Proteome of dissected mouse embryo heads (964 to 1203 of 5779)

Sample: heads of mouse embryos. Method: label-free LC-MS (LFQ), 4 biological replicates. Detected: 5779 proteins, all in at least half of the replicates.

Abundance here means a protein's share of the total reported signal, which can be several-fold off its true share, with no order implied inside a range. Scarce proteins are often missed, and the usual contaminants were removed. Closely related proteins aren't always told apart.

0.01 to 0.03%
{"Gene name": "Acads", "Name": "Short-chain specific acyl-CoA dehydrogenase, mitochondrial"}
{"Gene name": "Adnp", "Name": "Activity-dependent neuroprotector homeobox protein"}
{"Gene name": "Afdn", "Name": "Afadin"}
{"Gene name": "Ahctf1", "Name": "Protein ELYS"}
{"Gene name": "Ahcyl1", "Name": "S-adenosylhomocysteine hydrolase-like protein 1"}
{"Gene name": "Akap12", "Name": "A-kinase anchor protein 12"}
{"Gene name": "Anapc1", "Name": "Anaphase-promoting complex subunit 1"}
{"Gene name": "Ankrd17", "Name": "Ankyrin repeat domain-containing protein 17"}
{"Gene name": "Anxa2", "Name": "Annexin A2"}
{"Gene name": "Ap1b1", "Name": "AP-1 complex subunit beta-1"}
{"Gene name": "Ap1g1", "Name": "AP-1 complex subunit gamma-1"}
{"Gene name": "Aqr", "Name": "RNA helicase aquarius"}
{"Gene name": "Arf4", "Name": "ADP-ribosylation factor 4"}
{"Gene name": "Arhgap1", "Name": "Rho GTPase-activating protein 1"}
{"Gene name": "Arhgef2", "Name": "Rho guanine nucleotide exchange factor 2"}
{"Gene name": "Arpc1a", "Name": "Actin-related protein 2/3 complex subunit 1A"}
{"Gene name": "Asns", "Name": "Asparagine synthetase [glutamine-hydrolyzing]"}
{"Gene name": "Atad3a", "Name": "ATPase family AAA domain-containing protein 3A"}
{"Gene name": "Atp5mf", "Name": "ATP synthase F(0) complex subunit f, mitochondrial"}
{"Gene name": "Atp5pf", "Name": "ATP synthase peripheral stalk subunit F6, mitochondrial"}
{"Gene name": "Atp6v1b2", "Name": "V-type proton ATPase subunit B, brain isoform"}
{"Gene name": "Basp1", "Name": "Brain acid soluble protein 1"}
{"Gene name": "Bcas2", "Name": "Pre-mRNA-splicing factor SPF27"}
{"Gene name": "Bcat1", "Name": "Branched-chain-amino-acid aminotransferase, cytosolic"}
{"Gene name": "Bop1", "Name": "Ribosome biogenesis protein BOP1"}
{"Gene name": "Brd4", "Name": "Bromodomain-containing protein 4"}
{"Gene name": "Bud31", "Name": "Protein BUD31 homolog"}
{"Gene name": "Bysl", "Name": "Bystin"}
{"Gene name": "Ca2", "Name": "Carbonic anhydrase 2"}
{"Gene name": "Cald1", "Name": "Caldesmon 1"}
{"Gene name": "Calu", "Name": "Calumenin"}
{"Gene name": "Capza2", "Name": "F-actin-capping protein subunit alpha-2"}
{"Gene name": "Casp3", "Name": "Caspase-3"}
{"Gene name": "Ccar1", "Name": "Cell division cycle and apoptosis regulator protein 1"}
{"Gene name": "Cdk11b", "Name": "Cyclin-dependent kinase 11B"}
{"Gene name": "Cdk12", "Name": "Cyclin-dependent kinase 12"}
{"Gene name": "Cfdp1", "Name": "Craniofacial development protein 1"}
{"Gene name": "Chmp4b", "Name": "Charged multivesicular body protein 4b"}
{"Gene name": "Chtop", "Name": "Chromatin target of PRMT1 protein"}
{"Gene name": "Ciapin1", "Name": "Anamorsin"}
{"Gene name": "Cluh", "Name": "Clustered mitochondria protein homolog"}
{"Gene name": "Cnn2", "Name": "Calponin-2"}
{"Gene name": "Cope", "Name": "Coatomer subunit epsilon"}
{"Gene name": "Cops5", "Name": "COP9 signalosome complex subunit 5"}
{"Gene name": "Cops6", "Name": "COP9 signalosome complex subunit 6"}
{"Gene name": "Cotl1", "Name": "Coactosin-like protein"}
{"Gene name": "Cox6c", "Name": "Cytochrome c oxidase subunit 6C"}
{"Gene name": "Cpsf3", "Name": "Cleavage and polyadenylation specificity factor subunit 3"}
{"Gene name": "Ctsd", "Name": "Cathepsin D"}
{"Gene name": "Cul2", "Name": "Cullin-2"}
{"Gene name": "Cyfip1", "Name": "Cytoplasmic FMR1-interacting protein 1"}
{"Gene name": "Cyp51a1", "Name": "Lanosterol 14-alpha demethylase"}
{"Gene name": "Dbnl", "Name": "Drebrin-like protein"}
{"Gene name": "Dcps", "Name": "m7GpppX diphosphatase"}
{"Gene name": "Ddah2", "Name": "Putative hydrolase DDAH2"}
{"Gene name": "Ddx39a", "Name": "ATP-dependent RNA helicase DDX39A"}
{"Gene name": "Dhx29", "Name": "ATP-dependent RNA helicase DHX29"}
{"Gene name": "Dhx30", "Name": "ATP-dependent RNA helicase DHX30"}
{"Gene name": "Dlat", "Name": "Dihydrolipoyllysine-residue acetyltransferase component of pyruvate dehydrogenase complex, mitochondrial"}
{"Gene name": "Dnajc2", "Name": "DnaJ homolog subfamily C member 2"}
{"Gene name": "Dnajc9", "Name": "DnaJ homolog subfamily C member 9"}
{"Gene name": "Drg2", "Name": "Developmentally-regulated GTP-binding protein 2"}
{"Gene name": "Dync1i2", "Name": "Cytoplasmic dynein 1 intermediate chain 2"}
{"Gene name": "Dync1li1", "Name": "Cytoplasmic dynein 1 light intermediate chain 1"}
{"Gene name": "Dynlrb1", "Name": "Dynein light chain roadblock-type 1"}
{"Gene name": "Echs1", "Name": "Enoyl-CoA hydratase, mitochondrial"}
{"Gene name": "Edf1", "Name": "Endothelial differentiation-related factor 1"}
{"Gene name": "Eloc", "Name": "Elongin-C"}
{"Gene name": "Eml4", "Name": "Echinoderm microtubule-associated protein-like 4"}
{"Gene name": "Ephb4", "Name": "Ephrin type-B receptor 4"}
{"Gene name": "Etfa", "Name": "Electron transfer flavoprotein subunit alpha, mitochondrial"}
{"Gene name": "Etfb", "Name": "Electron transfer flavoprotein subunit beta"}
{"Gene name": "Fam98b", "Name": "Protein FAM98B"}
{"Gene name": "Fbn2", "Name": "Fibrillin-2"}
{"Gene name": "Fermt2", "Name": "Fermitin family homolog 2"}
{"Gene name": "Fhl1", "Name": "Four and a half LIM domains protein 1"}
{"Gene name": "Frem2", "Name": "FRAS1-related extracellular matrix protein 2"}
{"Gene name": "G6pdx", "Name": "Glucose-6-phosphate 1-dehydrogenase X"}
{"Gene name": "Get3", "Name": "ATPase GET3"}
{"Gene name": "Gfpt1", "Name": "Glutamine--fructose-6-phosphate aminotransferase [isomerizing] 1"}
{"Gene name": "Glyr1", "Name": "Cytokine-like nuclear factor N-PAC"}
{"Gene name": "Gps1", "Name": "COP9 signalosome complex subunit 1"}
{"Gene name": "Grhpr", "Name": "Glyoxylate reductase/hydroxypyruvate reductase"}
{"Gene name": "Grpel1", "Name": "GrpE protein homolog 1, mitochondrial"}
{"Gene name": "Gstm5", "Name": "Glutathione S-transferase Mu 5"}
{"Gene name": "H1-0", "Name": "Histone H1.0"}
{"Gene name": "Hapln1", "Name": "Hyaluronan and proteoglycan link protein 1"}
{"Gene name": "Hba", "Name": "Hemoglobin subunit alpha"}
{"Gene name": "Hbb-bh0", "Name": "Hemoglobin subunit beta-H0"}
{"Gene name": "Hectd1", "Name": "E3 ubiquitin-protein ligase HECTD1"}
{"Gene name": "Hmga2", "Name": "High mobility group AT-hook 2"}
{"Gene name": "Hnrnph2", "Name": "Heterogeneous nuclear ribonucleoprotein H2"}
{"Gene name": "Hnrnph3", "Name": "Heterogeneous nuclear ribonucleoprotein H3"}
{"Gene name": "Hnrnpul1", "Name": "Heterogeneous nuclear ribonucleoprotein U-like protein 1"}
{"Gene name": "Hprt1", "Name": "Hypoxanthine-guanine phosphoribosyltransferase"}
{"Gene name": "Hspa14", "Name": "Heat shock 70 kDa protein 14"}
{"Gene name": "Ide", "Name": "Insulin-degrading enzyme"}
{"Gene name": "Idh3b", "Name": "Isocitrate dehydrogenase"}
{"Gene name": "Ik", "Name": "Protein Red"}
{"Gene name": "Itpa", "Name": "Inosine triphosphate pyrophosphatase"}
{"Gene name": "Ivns1abp", "Name": "Influenza virus NS1A-binding protein homolog"}
{"Gene name": "Kdm1a", "Name": "Lysine-specific histone demethylase 1A"}
{"Gene name": "Kif4", "Name": "Chromosome-associated kinesin KIF4"}
{"Gene name": "Lamc1", "Name": "Laminin subunit gamma-1"}
{"Gene name": "Lman2", "Name": "Vesicular integral-membrane protein VIP36"}
{"Gene name": "Lonp1", "Name": "Lon protease homolog, mitochondrial"}
{"Gene name": "Lrp1", "Name": "Prolow-density lipoprotein receptor-related protein 1"}
{"Gene name": "Luc7l", "Name": "Putative RNA-binding protein Luc7-like 1"}
{"Gene name": "Luc7l3", "Name": "Luc7-like protein 3"}
{"Gene name": "Manf", "Name": "Mesencephalic astrocyte-derived neurotrophic factor"}
{"Gene name": "Map2k1", "Name": "Dual specificity mitogen-activated protein kinase kinase 1"}
{"Gene name": "Mat2b", "Name": "Methionine adenosyltransferase 2 subunit beta"}
{"Gene name": "Mcmbp", "Name": "Mini-chromosome maintenance complex-binding protein"}
{"Gene name": "Med1", "Name": "Mediator of RNA polymerase II transcription subunit 1"}
{"Gene name": "Myl4", "Name": "Myosin light chain 4"}
{"Gene name": "Myo1b", "Name": "Unconventional myosin-Ib"}
{"Gene name": "Naa10", "Name": "N-alpha-acetyltransferase 10"}
{"Gene name": "Naa50", "Name": "N-alpha-acetyltransferase 50"}
{"Gene name": "Nampt", "Name": "Nicotinamide phosphoribosyltransferase"}
{"Gene name": "Nans", "Name": "N-acetylneuraminate-9-phosphate synthase"}
{"Gene name": "Ncapg", "Name": "Non-SMC condensin I complex, subunit G"}
{"Gene name": "Ncaph", "Name": "Condensin complex subunit 2"}
{"Gene name": "Ndufa10", "Name": "NADH dehydrogenase [ubiquinone] 1 alpha subcomplex subunit 10, mitochondrial"}
{"Gene name": "Ndufa4", "Name": "Cytochrome c oxidase subunit NDUFA4"}
{"Gene name": "Ndufv1", "Name": "NADH dehydrogenase [ubiquinone] flavoprotein 1, mitochondrial"}
{"Gene name": "Nherf1", "Name": "Na(+)/H(+) exchange regulatory cofactor NHE-RF1"}
{"Gene name": "NID-2", "Name": "Nidogen-2"}
{"Gene name": "Nop14", "Name": "Nucleolar protein 14"}
{"Gene name": "Nop16", "Name": "Nucleolar protein 16"}
{"Gene name": "Nrdc", "Name": "Nardilysin"}
{"Gene name": "Nsd2", "Name": "Histone-lysine N-methyltransferase NSD2"}
{"Gene name": "Nucb1", "Name": "Nucleobindin-1"}
{"Gene name": "Nudt5", "Name": "ADP-sugar pyrophosphatase"}
{"Gene name": "Nup107", "Name": "Nuclear pore complex protein Nup107"}
{"Gene name": "Nup35", "Name": "Nucleoporin NUP35"}
{"Gene name": "Nvl", "Name": "Nuclear valosin-containing protein-like"}
{"Gene name": "Obsl1", "Name": "Obscurin-like protein 1"}
{"Gene name": "Pbdc1", "Name": "Protein PBDC1"}
{"Gene name": "Pds5b", "Name": "Sister chromatid cohesion protein PDS5 homolog B"}
{"Gene name": "Pelp1", "Name": "Proline-, glutamic acid- and leucine-rich protein 1"}
{"Gene name": "Pfdn1", "Name": "Prefoldin subunit 1"}
{"Gene name": "Pfdn2", "Name": "Prefoldin subunit 2"}
{"Gene name": "Pfdn6", "Name": "Prefoldin subunit 6"}
{"Gene name": "Phf5a", "Name": "PHD finger-like domain-containing protein 5A"}
{"Gene name": "Phf6", "Name": "PHD finger protein 6"}
{"Gene name": "Pin1", "Name": "Peptidyl-prolyl cis-trans isomerase NIMA-interacting 1"}
{"Gene name": "Pitpnb", "Name": "Phosphatidylinositol transfer protein beta isoform"}
{"Gene name": "Pkp4", "Name": "Plakophilin-4"}
{"Gene name": "Plrg1", "Name": "Pleiotropic regulator 1"}
{"Gene name": "Polr2e", "Name": "DNA-directed RNA polymerases I, II, and III subunit RPABC1"}
{"Gene name": "Ppil1", "Name": "Peptidyl-prolyl cis-trans isomerase-like 1"}
{"Gene name": "Ppp4c", "Name": "Serine/threonine-protein phosphatase 4 catalytic subunit"}
{"Gene name": "Prdx3", "Name": "Thioredoxin-dependent peroxide reductase, mitochondrial"}
{"Gene name": "Prrc2a", "Name": "Protein PRRC2A"}
{"Gene name": "Psmg1", "Name": "Proteasome assembly chaperone 1"}
{"Gene name": "Ptrh2", "Name": "Peptidyl-tRNA hydrolase 2, mitochondrial"}
{"Gene name": "Pycr2", "Name": "Pyrroline-5-carboxylate reductase 2"}
{"Gene name": "Pygb", "Name": "Glycogen phosphorylase, brain form"}
{"Gene name": "Qki", "Name": "KH domain-containing RNA-binding protein QKI"}
{"Gene name": "Rab10", "Name": "Ras-related protein Rab-10"}
{"Gene name": "Rab5c", "Name": "Ras-related protein Rab-5C"}
{"Gene name": "Rap1a", "Name": "Ras-related protein Rap-1A"}
{"Gene name": "Rbm17", "Name": "Splicing factor 45"}
{"Gene name": "Rbm8a", "Name": "RNA-binding protein 8A"}
{"Gene name": "Rfc1", "Name": "Replication factor C subunit 1"}
{"Gene name": "Rfc2", "Name": "Replication factor C subunit 2"}
{"Gene name": "Rfc5", "Name": "Replication factor C subunit 5"}
{"Gene name": "Rif1", "Name": "Telomere-associated protein RIF1"}
{"Gene name": "Rnh1", "Name": "Ribonuclease inhibitor"}
{"Gene name": "Rnps1", "Name": "RNA-binding protein with serine-rich domain 1"}
{"Gene name": "Rpa2", "Name": "Replication protein A 32 kDa subunit"}
{"Gene name": "Rpa3", "Name": "Replication protein A 14 kDa subunit"}
{"Gene name": "Rps27l", "Name": "Small ribosomal subunit protein eS27-like"}
{"Gene name": "Rrp1b", "Name": "Ribosomal RNA processing protein 1 homolog B"}
{"Gene name": "Rrs1", "Name": "Ribosome biogenesis regulatory protein homolog"}
{"Gene name": "Rttn", "Name": "Rotatin"}
{"Gene name": "Samhd1", "Name": "Deoxynucleoside triphosphate triphosphohydrolase SAMHD1"}
{"Gene name": "Samm50", "Name": "Sorting and assembly machinery component 50 homolog"}
{"Gene name": "Sar1a", "Name": "Small COPII coat GTPase SAR1A"}
{"Gene name": "Sdhb", "Name": "Succinate dehydrogenase [ubiquinone] iron-sulfur subunit, mitochondrial"}
{"Gene name": "Sec23b", "Name": "Protein transport protein Sec23B"}
{"Gene name": "Sec24c", "Name": "Sec24 related gene family, member C (S. cerevisiae)"}
{"Gene name": "Sfn", "Name": "14-3-3 protein sigma"}
{"Gene name": "Sgta", "Name": "Small glutamine-rich tetratricopeptide repeat-containing protein alpha"}
{"Gene name": "Slc25a13", "Name": "Electrogenic aspartate/glutamate antiporter SLC25A13, mitochondrial"}
{"Gene name": "Slc3a2", "Name": "Amino acid transporter heavy chain SLC3A2"}
{"Gene name": "Smarcad1", "Name": "SWI/SNF-related matrix-associated actin-dependent regulator of chromatin subfamily A containing DEAD/H box 1"}
{"Gene name": "Smarce1", "Name": "SWI/SNF-related matrix-associated actin-dependent regulator of chromatin subfamily E member 1"}
{"Gene name": "Snrpg", "Name": "Small nuclear ribonucleoprotein G"}
{"Gene name": "Snx2", "Name": "Sorting nexin-2"}
{"Gene name": "Spr", "Name": "Sepiapterin reductase"}
{"Gene name": "Srp54", "Name": "Signal recognition particle subunit SRP54"}
{"Gene name": "Srpk1", "Name": "SRSF protein kinase 1"}
{"Gene name": "Srrm1", "Name": "Serine/arginine repetitive matrix protein 1"}
{"Gene name": "Stoml2", "Name": "Stomatin-like protein 2, mitochondrial"}
{"Gene name": "Stt3a", "Name": "Dolichyl-diphosphooligosaccharide--protein glycosyltransferase subunit STT3A"}
{"Gene name": "Sub1", "Name": "Activated RNA polymerase II transcriptional coactivator p15"}
{"Gene name": "Sucla2", "Name": "Succinate--CoA ligase [ADP-forming] subunit beta, mitochondrial"}
{"Gene name": "Suclg2", "Name": "Succinate--CoA ligase [GDP-forming] subunit beta, mitochondrial"}
{"Gene name": "Sumo1", "Name": "Small ubiquitin-related modifier 1"}
{"Gene name": "Surf4", "Name": "Surfeit locus protein 4"}
{"Gene name": "Syne2", "Name": "Nesprin-2"}
{"Gene name": "Tbca", "Name": "Tubulin-specific chaperone A"}
{"Gene name": "Tbl3", "Name": "Transducin beta-like protein 3"}
{"Gene name": "Tecr", "Name": "Very-long-chain enoyl-CoA reductase"}
{"Gene name": "Tfg", "Name": "PB1 domain-containing protein"}
{"Gene name": "Thumpd1", "Name": "THUMP domain-containing protein 1"}
{"Gene name": "Thumpd3", "Name": "tRNA (guanine(6)-N(2))-methyltransferase THUMP3"}
{"Gene name": "Timm50", "Name": "Mitochondrial import inner membrane translocase subunit TIM50"}
{"Gene name": "Tln2", "Name": "Tln2 protein"}
{"Gene name": "Tmed9", "Name": "Transmembrane emp24 domain-containing protein 9"}
{"Gene name": "Tnpo3", "Name": "Transportin-3"}
{"Gene name": "Tp53bp1", "Name": "TP53-binding protein 1"}
{"Gene name": "Tpd52l2", "Name": "Tumor protein D54"}
{"Gene name": "Trip12", "Name": "E3 ubiquitin-protein ligase TRIP12"}
{"Gene name": "Tsr1", "Name": "Pre-rRNA-processing protein TSR1 homolog"}
{"Gene name": "Ttn", "Name": "Titin"}
{"Gene name": "Tubb6", "Name": "Tubulin beta-6 chain"}
{"Gene name": "Tyms", "Name": "Thymidylate synthase"}
{"Gene name": "Ubap2", "Name": "Ubiquitin-associated protein 2"}
{"Gene name": "Ube2o", "Name": "(E3-independent) E2 ubiquitin-conjugating enzyme UBE2O"}
{"Gene name": "Ube3a", "Name": "Ubiquitin-protein ligase E3A"}
{"Gene name": "Ube4b", "Name": "Ubiquitin conjugation factor E4 B"}
{"Gene name": "Ubfd1", "Name": "Ubiquitin domain-containing protein UBFD1"}
{"Gene name": "Ubqln1", "Name": "Ubiquilin-1"}
{"Gene name": "Uchl3/Uchl4", "Name": "Ubiquitin carboxyl-terminal hydrolase isozyme L3"}
{"Gene name": "Ugdh", "Name": "UDP-glucose 6-dehydrogenase"}
{"Gene name": "Uqcrb", "Name": "Cytochrome b-c1 complex subunit 7"}
{"Gene name": "Uso1", "Name": "General vesicular transport factor p115"}
{"Gene name": "Usp10", "Name": "Ubiquitin carboxyl-terminal hydrolase 10"}
{"Gene name": "Usp47", "Name": "Ubiquitin carboxyl-terminal hydrolase 47"}
{"Gene name": "Utp20", "Name": "Small subunit processome component 20 homolog"}
{"Gene name": "Vbp1", "Name": "Prefoldin subunit 3"}
{"Gene name": "Wdhd1", "Name": "WD repeat and HMG-box DNA-binding protein 1"}
{"Gene name": "Wdr12", "Name": "Ribosome biogenesis protein WDR12"}
{"Gene name": "Wdr3", "Name": "WD repeat-containing protein 3"}
{"Gene name": "Wdr43", "Name": "WD repeat-containing protein 43"}
{"Gene name": "Wdr77", "Name": "Methylosome protein WDR77"}
{"Gene name": "Xrn2", "Name": "5'-3' exoribonuclease 2"}
{"Gene name": "Ythdf3", "Name": "YTH domain-containing family protein 3"}